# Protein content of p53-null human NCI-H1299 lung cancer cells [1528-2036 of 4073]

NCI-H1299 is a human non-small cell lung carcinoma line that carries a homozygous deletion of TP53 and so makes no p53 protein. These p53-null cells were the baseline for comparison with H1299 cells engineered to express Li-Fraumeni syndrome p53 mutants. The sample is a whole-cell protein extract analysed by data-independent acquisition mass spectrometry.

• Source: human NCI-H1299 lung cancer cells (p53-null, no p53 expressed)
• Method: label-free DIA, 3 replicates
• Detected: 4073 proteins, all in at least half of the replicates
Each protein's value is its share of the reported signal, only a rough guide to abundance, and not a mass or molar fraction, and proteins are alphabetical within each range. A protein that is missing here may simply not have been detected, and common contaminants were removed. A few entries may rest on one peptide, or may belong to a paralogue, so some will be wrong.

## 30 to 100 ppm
• AAK1 [Q2M2I8]
• ABCF2 [Q9UG63]
• ABCF3 [Q9NUQ8]
• ABT1 [Q9ULW3]
• ACAA2 [P42765]
• ACSF2 [Q96CM8]
• ACYP1 [P07311]
• ADA [P00813]
• ADK [P55263]
• ADSL [P30566]
• AFDN [P55196]
• AGFG1 [P52594]
• AGL [P35573]
• AHCYL1 [O43865]
• AK3 [Q9UIJ7]
• AKT1S1 [Q96B36]
• ALDH3A2 [P51648]
• ANKFY1 [Q9P2R3]
• ANP32E [Q9BTT0]
• ANXA7 [P20073]
• AP1S1 [P61966]
• AP2B1 [P63010]
• AP2M1 [Q96CW1]
• AP3B1 [O00203]
• APOO [Q9BUR5]
• ARF6 [P62330]
• ARGLU1 [Q9NWB6]
• ARHGEF2 [Q92974]
• ARPP19 [P56211]
• ATG4B [Q9Y4P1]
• ATG7 [O95352]
• ATP1B3 [P54709]
• ATP5PB [P24539]
• ATP6V0D1 [P61421]
• ATP6V1E1 [P36543]
• ATP6V1F [Q16864]
• AUP1 [Q9Y679]
• BAG3 [O95817]
• BAIAP2L1 [Q9UHR4]
• BAX [Q07812]
• BCAR1 [P56945]
• BLMH [Q13867]
• BRD4 [O60885]
• BYSL [Q13895]
• BZW2 [Q9Y6E2]
• C11orf68 [Q9H3H3]
• C1orf122 [Q6ZSJ8]
• CALD1 [Q05682]
• CAT [P04040]
• CAVIN1 [Q6NZI2]
• CCS [O14618]
• CD2AP [Q9Y5K6]
• CD2BP2 [O95400]
• CD47 [Q08722]
• CD59 [P13987]
• CDK2 [P24941]
• CDK5RAP3 [Q96JB5]
• CDK7 [P50613]
• CHCHD1 [Q96BP2]
• CHMP1A [Q9HD42]
• CHMP2A [O43633]
• CHMP4A [Q9BY43]
• CIAO1 [O76071]
• CIAO2B [Q9Y3D0]
• CLPX [O76031]
• CLTB [P09497]
• CMAS [Q8NFW8]
• CNOT1 [A5YKK6]
• CNPY3 [Q9BT09]
• COA4 [Q9NYJ1]
• COMMD10 [Q9Y6G5]
• COMMD3 [Q9UBI1]
• COMT [P21964]
• COPS2 [P61201]
• COPS5 [Q92905]
• COPS6 [Q7L5N1]
• CORO1A [P31146]
• COX17 [Q14061]
• COX6C [P09669]
• CPSF1 [Q10570]
• CPSF2 [Q9P2I0]
• CPSF7 [Q8N684]
• CPT1A [P50416]
• CRNKL1 [Q9BZJ0]
• CSNK1A1 [P48729]
• CTNNBL1 [Q8WYA6]
• CTPS2 [Q9NRF8]
• CTSL [P07711]
• CZIB [Q9NWV4]
• DAD1 [P61803]
• DCAF7 [P61962]
• DCTD [P32321]
• DCTN1 [Q14203]
• DDAH2 [O95865]
• DERL1 [Q9BUN8]
• DHRS7 [Q9Y394]
• DHX30 [Q7L2E3]
• DNAJB11 [Q9UBS4]
• DNAJB6 [O75190]
• DNAJC13 [O75165]
• DNAJC9 [Q8WXX5]
• DNASE2 [O00115]
• DNTTIP2 [Q5QJE6]
• DOHH [Q9BU89]
• DRG2 [P55039]
• ECHDC1 [Q9NTX5]
• ECHS1 [P30084]
• ECI2 [O75521]
• EHD4 [Q9H223]
• EIF2AK2 [P19525]
• EIF2B4 [Q9UI10]
• EIF2B5 [Q13144]
• EIF4EBP1 [Q13541]
• EIF4G3 [O43432]
• ELOVL1 [Q9BW60]
• ELP1 [O95163]
• ELP3 [Q9H9T3]
• EMC7 [Q9NPA0]
• EMD [P50402]
• ENSA [O43768]
• EPHA2 [P29317]
• EPS15 [P42566]
• ERLIN1 [O75477]
• ERLIN2 [O94905]
• ERRFI1 [Q9UJM3]
• EXOSC1 [Q9Y3B2]
• EXOSC10 [Q01780]
• EXOSC5 [Q9NQT4]
• EXOSC9 [Q06265]
• FAH [P16930]
• FAHD2A [Q96GK7]
• FAM114A1 [Q8IWE2]
• FAM120A [Q9NZB2]
• FAM162A [Q96A26]
• FAM50A [Q14320]
• FAM98A [Q8NCA5]
• FBXO22 [Q8NEZ5]
• FDXR [P22570]
• FERMT2 [Q96AC1]
• FKBP10 [Q96AY3]
• FLOT1 [O75955]
• FNTA [P49354]
• FRYL [O94915]
• FTO [Q9C0B1]
• GABARAPL2 [P60520]
• GALE [Q14376]
• GEMIN5 [Q8TEQ6]
• GET4 [Q7L5D6]
• GIGYF2 [Q6Y7W6]
• GLA [P06280]
• GMPPB [Q9Y5P6]
• GNA11 [P29992]
• GNAI3 [P08754]
• GNE [Q9Y223]
• GOPC [Q9HD26]
• GPHN [Q9NQX3]
• GPN1 [Q9HCN4]
• GPS1 [Q13098]
• GPX4 [P36969]
• GRSF1 [Q12849]
• GSN [P06396]
• GTF2F1 [P35269]
• GUF1 [Q8N442]
• HADH [Q16836]
• HAX1 [O00165]
• HCCS [P53701]
• HDAC2 [Q92769]
• HEATR1 [Q9H583]
• HEXA [P06865]
• HIBCH [Q6NVY1]
• HIF1AN [Q9NWT6]
• HINT2 [Q9BX68]
• HIP1 [O00291]
• HLA-B [P01889]
• HMGA2 [P52926]
• HMOX2 [P30519]
• HNRNPH2 [P55795]
• HNRNPLL [Q8WVV9]
• HS1BP3 [Q53T59]
• HSDL2 [Q6YN16]
• HSPA1L [P34931]
• HSPBP1 [Q9NZL4]
• HYPK [Q9NX55]
• ICAM1 [P05362]
• IDH3G [P51553]
• IGBP1 [P78318]
• IK [Q13123]
• ILK [Q13418]
• ILVBL [A1L0T0]
• IRF2BP2 [Q7Z5L9]
• ISG15 [P05161]
• ISY1 [Q9ULR0]
• ITGA5 [P08648]
• IWS1 [Q96ST2]
• JMJD6 [Q6NYC1]
• KDM1A [O60341]
• KGD4 [P82909]
• L2HGDH [Q9H9P8]
• LAMP1 [P11279]
• LARP4 [Q71RC2]
• LARP7 [Q4G0J3]
• LAS1L [Q9Y4W2]
• LMAN2L [Q9H0V9]
• LONP1 [P36776]
• LRRC40 [Q9H9A6]
• LSM14A [Q8ND56]
• LSM6 [P62312]
• LTV1 [Q96GA3]
• LZIC [Q8WZA0]
• M6PR [P20645]
• MACF1 [Q9UPN3]
• MAGEA10 [P43363]
• MAP1S [Q66K74]
• MAP2K1 [Q02750]
• MAP4K4 [O95819]
• MAPK3 [P27361]
• MAPRE3 [Q9UPY8]
• MCCC2 [Q9HCC0]
• MDN1 [Q9NU22]
• MEA1 [Q16626]
• MEAK7 [Q6P9B6]
• MESD [Q14696]
• METTL1 [Q9UBP6]
• MGST3 [O14880]
• MIEN1 [Q9BRT3]
• MLEC [Q14165]
• MOB1A [Q9H8S9]
• MPST [P25325]
• MRM3 [Q9HC36]
• MRPL2 [Q5T653]
• MRPL23 [Q16540]
• MRPL37 [Q9BZE1]
• MRPL38 [Q96DV4]
• MRPL39 [Q9NYK5]
• MRPL46 [Q9H2W6]
• MRPL50 [Q8N5N7]
• MRPS12 [O15235]
• MRPS15 [P82914]
• MRPS18B [Q9Y676]
• MRPS26 [Q9BYN8]
• MRPS31 [Q92665]
• MRPS6 [P82932]
• MRPS7 [Q9Y2R9]
• MRRF [Q96E11]
• MSI2 [Q96DH6]
• MTCL2 [O94964]
• MTHFD1L [Q6UB35]
• MTHFS [P49914]
• MVD [P53602]
• NAA10 [P41227]
• NAA20 [P61599]
• NAA25 [Q14CX7]
• NAA50 [Q9GZZ1]
• NAE1 [Q13564]
• NCAPH [Q15003]
• NCDN [Q9UBB6]
• NCKAP1 [Q9Y2A7]
• NDC80 [O14777]
• NDUFA2 [O43678]
• NDUFA4 [O00483]
• NDUFA8 [P51970]
• NDUFA9 [Q16795]
• NDUFAF3 [Q9BU61]
• NDUFS7 [O75251]
• NECAP2 [Q9NVZ3]
• NEK9 [Q8TD19]
• NELFA [Q9H3P2]
• NFU1 [Q9UMS0]
• NGEF [Q8N5V2]
• NHP2 [Q9NX24]
• NIT2 [Q9NQR4]
• NLN [Q9BYT8]
• NMD3 [Q96D46]
• NOC2L [Q9Y3T9]
• NOL9 [Q5SY16]
• NRBP1 [Q9UHY1]
• NRDC [O43847]
• NSA2 [O95478]
• NT5DC1 [Q5TFE4]
• NUBP1 [P53384]
• NUBP2 [Q9Y5Y2]
• NUDCD3 [Q8IVD9]
• NUDT1 [P36639]
• NUMA1 [Q14980]
• NUP153 [P49790]
• NUP160 [Q12769]
• NUP188 [Q5SRE5]
• NUP205 [Q92621]
• NUP37 [Q8NFH4]
• NUP50 [Q9UKX7]
• NUP58 [Q9BVL2]
• NUP62 [P37198]
• NXF1 [Q9UBU9]
• OGA [O60502]
• OTUD6B [Q8N6M0]
• P4HA1 [P13674]
• PAAF1 [Q9BRP4]
• PAF1 [Q8N7H5]
• PAK4 [O96013]
• PAM16 [Q9Y3D7]
• PAPOLA [P51003]
• PAPSS2 [O95340]
• PARN [O95453]
• PAWR [Q96IZ0]
• PAXX [Q9BUH6]
• PBK [Q96KB5]
• PCK2 [Q16822]
• PCNT [O95613]
• PCYOX1 [Q9UHG3]
• PDCD10 [Q9BUL8]
• PDE6D [O43924]
• PDLIM7 [Q9NR12]
• PDXP [Q96GD0]
• PHPT1 [Q9NRX4]
• PIN4 [Q9Y237]
• PIP4K2C [Q8TBX8]
• PIR [O00625]
• PLAA [Q9Y263]
• PLCG1 [P19174]
• PLOD1 [Q02809]
• PLXNA1 [Q9UIW2]
• PML [P29590]
• PMVK [Q15126]
• PNN [Q9H307]
• PNO1 [Q9NRX1]
• POLD2 [P49005]
• POLR1C [O15160]
• POLR2E [P19388]
• POLR2I [P36954]
• POLR2L [P62875]
• PON2 [Q15165]
• PPA2 [Q9H2U2]
• PPFIA3 [O75145]
• PPFIBP2 [Q8ND30]
• PPIE [Q9UNP9]
• PPIF [P30405]
• PPIH [O43447]
• PPIL3 [Q9H2H8]
• PPIL4 [Q8WUA2]
• PPM1F [P49593]
• PPP1R8 [Q12972]
• PPP2R5C [Q13362]
• PPP2R5D [Q14738]
• PPP3CA [Q08209]
• PPP5C [P53041]
• PRAF2 [O60831]
• PRKAA1 [Q13131]
• PRKAR2B [P31323]
• PRMT3 [O60678]
• PROCR [Q9UNN8]
• PRP4K [Q13523]
• PRRC2C [Q9Y520]
• PSIP1 [O75475]
• PSME3IP1 [Q9GZU8]
• PSMG3 [Q9BT73]
• PSPC1 [Q8WXF1]
• PSPH [P78330]
• PTCD3 [Q96EY7]
• PTK2 [Q05397]
• PTPN1 [P18031]
• PTPN11 [Q06124]
• PUDP [Q08623]
• PWP1 [Q13610]
• PWP2 [Q15269]
• PXN [P49023]
• PYGL [P06737]
• Q6ZSR9, Uncharacterized protein FLJ45252
• QKI [Q96PU8]
• QTRT1 [Q9BXR0]
• RAB13 [P51153]
• RAB18 [Q9NP72]
• RAB3GAP1 [Q15042]
• RAB3GAP2 [Q9H2M9]
• RAB6A [P20340]
• RABGAP1 [Q9Y3P9]
• RABGGTA [Q92696]
• RAD21 [O60216]
• RAD51 [Q06609]
• RAE1 [P78406]
• RALB [P11234]
• RANBP2 [P49792]
• RANBP3 [Q9H6Z4]
• RAVER1 [Q8IY67]
• RBM28 [Q9NW13]
• RCN1 [Q15293]
• RDH11 [Q8TC12]
• RFC1 [P35251]
• RFC2 [P35250]
• RHEB [Q15382]
• RHOA [P61586]
• RMDN1 [Q96DB5]
• RMDN3 [Q96TC7]
• RNASEH2A [O75792]
• RNMT [O43148]
• ROCK2 [O75116]
• RPAP3 [Q9H6T3]
• RPF2 [Q9H7B2]
• RPRD1A [Q96P16]
• RRM1 [P23921]
• RRP1 [P56182]
• RRP12 [Q5JTH9]
• RRP15 [Q9Y3B9]
• RTF1 [Q92541]
• SAFB2 [Q14151]
• SAMM50 [Q9Y512]
• SAR1A [Q9NR31]
• SCAMP3 [O14828]
• SCO1 [O75880]
• SEC11A [P67812]
• SEC23IP [Q9Y6Y8]
• SEC24A [O95486]
• SEC61B [P60468]
• SEC63 [Q9UGP8]
• SEPTIN11 [Q9NVA2]
• SERPINB8 [P50452]
• SFXN3 [Q9BWM7]
• SIRT5 [Q9NXA8]
• SKIC2 [Q15477]
• SKIC8 [Q9GZS3]
• SLAIN2 [Q9P270]
• SLC16A1 [P53985]
• SMAD3 [P84022]
• SMAP1 [Q8IYB5]
• SMARCA1 [P28370]
• SMARCB1 [Q12824]
• SMARCC2 [Q8TAQ2]
• SMARCE1 [Q969G3]
• SMC3 [Q9UQE7]
• SMCHD1 [A6NHR9]
• SMIM20 [Q8N5G0]
• SNAPIN [O95295]
• SNRPB2 [P08579]
• SNTB2 [Q13425]
• SNW1 [Q13573]
• SNX9 [Q9Y5X1]
• SON [P18583]
• SQOR [Q9Y6N5]
• SREK1 [Q8WXA9]
• SRP54 [P61011]
• SRP68 [Q9UHB9]
• SRSF5 [Q13243]
• SSU72 [Q9NP77]
• STOM [P27105]
• STRN [O43815]
• STUB1 [Q9UNE7]
• STX12 [Q86Y82]
• SUCLA2 [Q9P2R7]
• SUCLG2 [Q96I99]
• SUGP2 [Q8IX01]
• SUPT4H1 [P63272]
• SUPT5H [O00267]
• SURF1 [Q15526]
• SYNJ2BP [P57105]
• SYNM [O15061]
• TACC3 [Q9Y6A5]
• TBC1D13 [Q9NVG8]
• TBC1D15 [Q8TC07]
• TBRG4 [Q969Z0]
• TCEAL4 [Q96EI5]
• TCOF1 [Q13428]
• TDRD12 [Q587J7]
• TELO2 [Q9Y4R8]
• TFCP2 [Q12800]
• TFG [Q92734]
• THOC2 [Q8NI27]
• THYN1 [Q9P016]
• TIMM8B [Q9Y5J9]
• TJP1 [Q07157]
• TK1 [P04183]
• TM9SF3 [Q9HD45]
• TM9SF4 [Q92544]
• TMA7 [Q9Y2S6]
• TMED2 [Q15363]
• TMED8 [Q6PL24]
• TMEM205 [Q6UW68]
• TMOD3 [Q9NYL9]
• TMX2 [Q9Y320]
• TOMM70 [O94826]
• TPMT [P51580]
• TSFM [P43897]
• TSPYL5 [Q86VY4]
• TTC4 [O95801]
• TTI1 [O43156]
• TXLNA [P40222]
• U2SURP [O15042]
• UBE2Z [Q9H832]
• UBL4A [P11441]
• UBR4 [Q5T4S7]
• UFD1 [Q92890]
• UQCR10 [Q9UDW1]
• UTRN [P46939]
• VAMP2 [P63027]
• WASH3P/WASH2P [C4AMC7]
• WBP11 [Q9Y2W2]
• WDR18 [Q9BV38]
• WDR3 [Q9UNX4]
• WDR5 [P61964]
• WDR74 [Q6RFH5]
• WNK1 [Q9H4A3]
• XRN2 [Q9H0D6]
• YTHDF3 [Q7Z739]
• ZC3H15 [Q8WU90]
• ZC3HAV1 [Q7Z2W4]
• ZC3HAV1L [Q96H79]
• ZCCHC8 [Q6NZY4]
• ZFR [Q96KR1]
• ZMYND8 [Q9ULU4]
• ZNRD2 [O60232]
• ZPR1 [O75312]